Drosophila melanogaster Strica – DREAM

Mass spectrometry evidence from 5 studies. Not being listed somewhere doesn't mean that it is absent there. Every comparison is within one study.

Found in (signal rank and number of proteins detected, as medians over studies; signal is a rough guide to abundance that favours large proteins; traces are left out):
- larva  rank 2400 of 5100 (2 studies, 1700 to 3100)
- prepupa  rank 2900 of 6900 (1 study)
- S2R+ cells  rank 2300 of 4200 (1 study)

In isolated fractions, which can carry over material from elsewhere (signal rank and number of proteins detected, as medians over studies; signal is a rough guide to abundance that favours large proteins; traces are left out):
- S2 cells, lipid droplets  rank 780 of 4100 (1 study)

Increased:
- POLγ exonuclease-deficient mtDNA mutator vs tamas wild-type control — fat body of third instar Drosophila melanogaster larvae — 1.6× (n=4)
- POLγ exonuclease-deficient mtDNA mutator vs tamas wild-type control — whole third instar Drosophila melanogaster larvae — 1.6× (n=4)

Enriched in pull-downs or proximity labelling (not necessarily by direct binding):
- MIM-Emerald pull-down vs yw control pull-down — anti-GFP pull-downs from salivary glands of third instar Drosophila melanogaster larvae — 5.7× (n=4)